== Uncharacterized protein (PARD3B), Gallus gallus ==

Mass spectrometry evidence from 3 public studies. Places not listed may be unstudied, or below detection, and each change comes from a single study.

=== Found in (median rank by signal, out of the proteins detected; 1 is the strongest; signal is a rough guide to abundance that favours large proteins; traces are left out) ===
• chondrogenic micromass culture: #4000 of 5900 (1 study)

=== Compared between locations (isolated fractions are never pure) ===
• migrasomes (trypsin) vs cell body [Gallus gallus embryo cells]: 1.5x higher (n=2)

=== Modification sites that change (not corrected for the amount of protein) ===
• S745 phosphorylation (A0A3Q2TVG0): 4 h incubation at 37.8 °C vs diapause [chicken embryos (blastoderm)]: 2x higher (n=3)